# Calcium/calmodulin-dependent protein kinase type II subunit delta (CAMK2D) in Bos taurus

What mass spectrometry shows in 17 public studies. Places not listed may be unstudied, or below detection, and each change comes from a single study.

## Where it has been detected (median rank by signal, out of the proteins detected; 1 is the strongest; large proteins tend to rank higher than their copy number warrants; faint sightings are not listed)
• skeletal muscle; no. 180 of 940 (1 study)
• longissimus thoracis muscle; no. 220 of 600 (1 study)
• endometrial epithelial cells; no. 460 of 1700 (1 study)
• rumen epithelium; no. 730 of 3000 (1 study)
• 4-6 cell embryo; no. 570 of 1600 (1 study)
• cerebral cortex; no. 510 of 1200 (1 study)
• arcuate nucleus; no. 1000 of 4300 (1 study)
• anterior pituitary; no. 970 of 3800 (1 study)
• embryo; no. 660 of 1700 (1 study)
• 8-12 cell embryo; no. 640 of 1600 (1 study)
• granulosa cells; no. 1200 of 4100 (1 study)
• kidney; no. 1500 of 5200 (1 study)
• testis; no. 1800 of 4400 (1 study)
• myoblasts; no. 2100 of 4800 (1 study)
• blastocyst; no. 1400 of 2200 (2 studies, 1200 to 1600)

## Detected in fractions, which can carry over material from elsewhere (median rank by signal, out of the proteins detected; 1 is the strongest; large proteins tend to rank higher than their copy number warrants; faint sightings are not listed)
• rod outer segments, membranes; no. 340 of 2900 (1 study)
• ovarian cortex, decellularized extracellular matrix; no. 300 of 1900 (1 study)
• oviduct, decellularized extracellular matrix; no. 360 of 2500 (1 study)
• ovarian medulla, decellularized extracellular matrix; no. 400 of 2200 (1 study)
• endometrium, decellularized extracellular matrix; no. 430 of 1900 (1 study)
• heart, mitochondria; no. 720 of 3500 (1 study)

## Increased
• conventional differentiation medium vs undifferentiated myoblasts in myoblast medium [primary bovine myoblast lines derived from skeletal muscle and expanded in culture]: 2.1-fold (n=2)